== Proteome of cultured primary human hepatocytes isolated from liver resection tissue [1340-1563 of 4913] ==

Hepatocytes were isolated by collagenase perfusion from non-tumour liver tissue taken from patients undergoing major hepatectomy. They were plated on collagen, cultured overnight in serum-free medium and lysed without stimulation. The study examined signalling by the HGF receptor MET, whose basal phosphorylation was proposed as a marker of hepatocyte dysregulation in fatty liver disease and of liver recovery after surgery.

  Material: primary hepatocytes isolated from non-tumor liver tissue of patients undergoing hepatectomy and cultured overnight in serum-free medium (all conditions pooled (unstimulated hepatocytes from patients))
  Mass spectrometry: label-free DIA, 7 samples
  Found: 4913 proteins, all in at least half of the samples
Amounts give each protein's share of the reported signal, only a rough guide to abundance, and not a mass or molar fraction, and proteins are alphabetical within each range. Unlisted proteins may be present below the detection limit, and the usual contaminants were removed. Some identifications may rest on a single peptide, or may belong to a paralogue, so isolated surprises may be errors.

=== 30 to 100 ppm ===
Symbol	Protein
ABCB10	ATP-binding cassette sub-family B member 10, mitochondrial
ABHD16A	Phosphatidylserine lipase ABHD16A
ACAD8	Isobutyryl-CoA dehydrogenase, mitochondrial
ACOT9	Acyl-coenzyme A thioesterase 9, mitochondrial
ACSF3	Malonate--CoA ligase ACSF3, mitochondrial
ADPRS	ADP-ribosylhydrolase ARH3
AFMID	Kynurenine formamidase
ALG5	Dolichyl-phosphate beta-glucosyltransferase
AP2A1	AP-2 complex subunit alpha-1
AP2A2	AP-2 complex subunit alpha-2
AP2S1	AP-2 complex subunit sigma
APOC3	Apolipoprotein C-III
ARF5	ADP-ribosylation factor 5
ARL6IP1	ADP-ribosylation factor-like protein 6-interacting protein 1
ARL8B	ADP-ribosylation factor-like protein 8B
ARSD	Arylsulfatase D
ATP6V1B2	V-type proton ATPase subunit B, brain isoform
ATP6V1E1	V-type proton ATPase subunit E 1
B4E1Z4	cDNA FLJ55673, highly similar to Complement factor B
BCO2	Carotenoid-cleaving dioxygenase, mitochondrial
CA5A	Carbonic anhydrase 5A, mitochondrial
CD14	Monocyte differentiation antigen CD14
CDK5RAP3	CDK5 regulatory subunit-associated protein 3
CHMP4B	Charged multivesicular body protein 4b
CLIC4	Chloride intracellular channel protein 4
CLIP1	CAP-Gly domain-containing linker protein 1
CLPTM1L	Lipid scramblase CLPTM1L
CLTA	Clathrin light chain A
CMAS	N-acylneuraminate cytidylyltransferase
CMC1	COX assembly mitochondrial protein homolog
CNP	2',3'-cyclic-nucleotide 3'-phosphodiesterase
COA3	Cytochrome c oxidase assembly factor 3 homolog, mitochondrial
COASY	Bifunctional coenzyme A synthase
COLGALT1	Procollagen galactosyltransferase 1
COQ3	Ubiquinone biosynthesis O-methyltransferase, mitochondrial
COQ6	Ubiquinone biosynthesis monooxygenase COQ6, mitochondrial
CP	Ceruloplasmin
CSDE1	Cold shock domain-containing protein E1
CSE1L	Exportin-2
CTNND1	Catenin delta-1
CTSL	Procathepsin L
CUTA	Protein CutA
CYB5B	Cytochrome b5 type B
CYFIP1	Cytoplasmic FMR1-interacting protein 1
CYP2D6	Cytochrome P450
CYP4V2	Cytochrome P450 4V2
D2HGDH	D-2-hydroxyglutarate dehydrogenase, mitochondrial
DBI	Acyl-CoA-binding protein
DCTN1	Dynactin subunit 1
DCTN2	Dynactin subunit 2
DDX17	Probable ATP-dependent RNA helicase DDX17
DDX19A	ATP-dependent RNA helicase DDX19A
DERA	Deoxyribose-phosphate aldolase
DERL1	Derlin-1
DHPS	Deoxyhypusine synthase
DNAJB1	DnaJ homolog subfamily B member 1
DNAJB11	DnaJ homolog subfamily B member 11
DNAJC3	DnaJ homolog subfamily C member 3
DNM2	Dynamin-2
DPP7	Dipeptidyl peptidase 2
DSP	Desmoplakin
DUSP3	Dual specificity protein phosphatase 3
DYNC1I2	Cytoplasmic dynein 1 intermediate chain 2
EFHD2	EF-hand domain-containing protein D2
EIF2S3	Eukaryotic translation initiation factor 2 subunit 3
EIF3D	Eukaryotic translation initiation factor 3 subunit D
EIF3E	Eukaryotic translation initiation factor 3 subunit E
EIF3H	Eukaryotic translation initiation factor 3 subunit H
EIF3I	Eukaryotic translation initiation factor 3 subunit I
EIF3K	Eukaryotic translation initiation factor 3 subunit K
EIF4E	Eukaryotic translation initiation factor 4E
ELAVL1	ELAV-like protein 1
ENDOG	Endonuclease G, mitochondrial
EPCAM	Epithelial cell adhesion molecule
EVA1A	Protein eva-1 homolog A
F2	Prothrombin
FECH	Ferrochelatase, mitochondrial
FGGY	FGGY carbohydrate kinase domain-containing protein
FLII	Protein flightless-1 homolog
FLOT1	Flotillin-1
FLOT2	Flotillin-2
FN3K	Fructosamine-3-kinase
FUBP3	Far upstream element-binding protein 3
GC	Vitamin D-binding protein
GGCX	Vitamin K-dependent gamma-carboxylase
GK	Glycerol kinase
GLYATL1B	Putative glycine N-acyltransferase-like protein 1B
GNAS	Guanine nucleotide-binding protein G(s) subunit alpha isoforms short
GNE	Bifunctional UDP-N-acetylglucosamine 2-epimerase/N-acetylmannosamine kinase
GSPT1	Eukaryotic peptide chain release factor GTP-binding subunit ERF3A
GSTP1	Glutathione S-transferase P
H1-2	Histone H1.2
HBD	Hemoglobin subunit delta
HDHD2	Haloacid dehalogenase-like hydrolase domain-containing protein 2
HDHD5	Haloacid dehalogenase-like hydrolase domain-containing 5
HEXB	Beta-hexosaminidase subunit beta
HMGB3	High mobility group protein B3
HP1BP3	Heterochromatin protein 1-binding protein 3
HTRA2	Serine protease HTRA2, mitochondrial
IFIT3	Interferon-induced protein with tetratricopeptide repeats 3
IGHG2	Immunoglobulin heavy constant gamma 2
IRGQ	Immunity-related GTPase family Q protein
ITIH4	Inter-alpha-trypsin inhibitor heavy chain H4
ITPR2	Inositol 1,4,5-trisphosphate-gated calcium channel ITPR2
KGD4	Alpha-ketoglutarate dehydrogenase component 4
KNG1	Kininogen-1
LARS1	Leucine--tRNA ligase, cytoplasmic
LCP1	Plastin-2
LDHB	L-lactate dehydrogenase B chain
LNPK	Endoplasmic reticulum junction formation protein lunapark
LSM3	U6 snRNA-associated Sm-like protein LSm3
LTF	Lactotransferrin
LYPLAL1	Lysophospholipase-like protein 1
MAP2K1	Dual specificity mitogen-activated protein kinase kinase 1
MATR3	Matrin-3
MBL2	Mannose-binding protein C
MESD	LRP chaperone MESD
MGAT1	Alpha-1,3-mannosyl-glycoprotein 2-beta-N-acetylglucosaminyltransferase
MGLL	Monoglyceride lipase
MGST3	Glutathione S-transferase 3, mitochondrial
MMAA	Methylmalonic aciduria type A protein, mitochondrial
MRPS35	Small ribosomal subunit protein mS35
MT1X	Metallothionein-1X
MYH10	Myosin-10
MYH14	Myosin-14
MYO9B	Unconventional myosin-IXb
NAGS	N-acetylglutamate synthase, mitochondrial
NAT8	N-acetyltransferase 8
NDUFA7	NADH dehydrogenase [ubiquinone] 1 alpha subcomplex subunit 7
NDUFB6	NADH dehydrogenase [ubiquinone] 1 beta subcomplex subunit 6
NDUFS6	NADH dehydrogenase [ubiquinone] iron-sulfur protein 6, mitochondrial
NDUFS7	NADH dehydrogenase [ubiquinone] iron-sulfur protein 7, mitochondrial
NFU1	NFU1 iron-sulfur cluster scaffold homolog, mitochondrial
NMT1	Glycylpeptide N-tetradecanoyltransferase 1
NSF	Vesicle-fusing ATPase
NT5DC1	5'-nucleotidase domain-containing protein 1
OCIAD2	OCIA domain-containing protein 2
OGA	Protein O-GlcNAcase
OPA3	Optic atrophy 3 protein
OSBP	Oxysterol-binding protein 1
OXSM	3-oxoacyl-[acyl-carrier-protein] synthase, mitochondrial
PABPN1	Polyadenylate-binding protein 2
PDAP1	28 kDa heat- and acid-stable phosphoprotein
PDLIM2	PDZ and LIM domain protein 2
PDXK	Pyridoxal kinase
PDXP	Chronophin
PGM2	Phosphopentomutase
PHKG2	Phosphorylase b kinase gamma catalytic chain, liver/testis isoform
PHYHD1	Phytanoyl-CoA dioxygenase domain-containing protein 1
PITPNB	Phosphatidylinositol transfer protein beta isoform
PITRM1	Presequence protease, mitochondrial
PLA2G12B	Group XIIB secretory phospholipase A2-like protein
PMPCA	Mitochondrial-processing peptidase subunit alpha
PNPT1	Polyribonucleotide nucleotidyltransferase 1, mitochondrial
PPCS	Phosphopantothenate--cysteine ligase
PPP1CB	Serine/threonine-protein phosphatase PP1-beta catalytic subunit
PPP1R7	Protein phosphatase 1 regulatory subunit 7
PREB	Guanine nucleotide-exchange factor SEC12
PREP	Prolyl endopeptidase
PRKAG1	5'-AMP-activated protein kinase subunit gamma-1
PRKDC	DNA-dependent protein kinase catalytic subunit
PRMT5	Protein arginine N-methyltransferase 5
PRPF19	Pre-mRNA-processing factor 19
PRPSAP2	Phosphoribosyl pyrophosphate synthase-associated protein 2
PRRC1	Protein PRRC1
PSMB5	Proteasome subunit beta type-5
PSMD4	26S proteasome non-ATPase regulatory subunit 4
PSMD7	26S proteasome non-ATPase regulatory subunit 7
PTER	N-acetyltaurine hydrolase
PYGB	Glycogen phosphorylase, brain form
RAD18	E3 ubiquitin-protein ligase RAD18
RANGAP1	Ran GTPase-activating protein 1
RCC1	Regulator of chromosome condensation
RDH13	Retinol dehydrogenase 13
REXO2	Oligoribonuclease, mitochondrial
RPS24	Small ribosomal subunit protein eS24
RRP12	RRP12-like protein
SAA4	Serum amyloid A-4 protein
SACM1L	Phosphatidylinositol-3-phosphatase SAC1
SARNP	SAP domain-containing ribonucleoprotein
SCFD1	Sec1 family domain-containing protein 1
SEC24A	Protein transport protein Sec24A
SEC24D	Protein transport protein Sec24D
SEC61A1	Protein transport protein Sec61 subunit alpha isoform 1
SERPINB1	Leukocyte elastase inhibitor
SERPINH1	Serpin H1
SF3B3	Splicing factor 3B subunit 3
SH3BGRL2	SH3 domain-binding glutamic acid-rich-like protein 2
SHTN1	Shootin-1
SLC22A1	Solute carrier family 22 member 1
SLC37A4	Glucose-6-phosphate exchanger SLC37A4
SLC38A3	Sodium-coupled neutral amino acid transporter 3
SLCO2B1	Solute carrier organic anion transporter family member 2B1
SLK	STE20-like serine/threonine-protein kinase
SNRPGP15/SNRPG	Putative small nuclear ribonucleoprotein G-like protein 15
SNX2	Sorting nexin-2
SRM	Spermidine synthase
SRSF6	Serine/arginine-rich splicing factor 6
STAT3	Signal transducer and activator of transcription 3
SURF1	Surfeit locus protein 1
TACO1	Translational activator of cytochrome c oxidase 1
TAF15	TATA-binding protein-associated factor 2N
THOP1	Thimet oligopeptidase
TIMM44	Mitochondrial import inner membrane translocase subunit TIM44
TM9SF3	Transmembrane 9 superfamily member 3
TMED4	Transmembrane emp24 domain-containing protein 4
TMED7	Transmembrane emp24 domain-containing protein 7
TMX1	Thioredoxin-related transmembrane protein 1
TNKS1BP1	182 kDa tankyrase-1-binding protein
TOLLIP	Toll-interacting protein
TOMM22	Mitochondrial import receptor subunit TOM22 homolog
TPM2	Tropomyosin beta chain
TSFM	Elongation factor Ts, mitochondrial
TTLL12	Tubulin--tyrosine ligase-like protein 12
TWF1	Twinfilin-1
TXNDC12	Thioredoxin domain-containing protein 12
UROD	Uroporphyrinogen decarboxylase
VARS1	Valine--tRNA ligase
VNN1	Pantetheinase
VPS29	Vacuolar protein sorting-associated protein 29
VPS4B	Vacuolar protein sorting-associated protein 4B
VTA1	Vacuolar protein sorting-associated protein VTA1 homolog
VWA8	von Willebrand factor A domain-containing protein 8
ZNF324/ZNF324B	Zinc finger protein 324A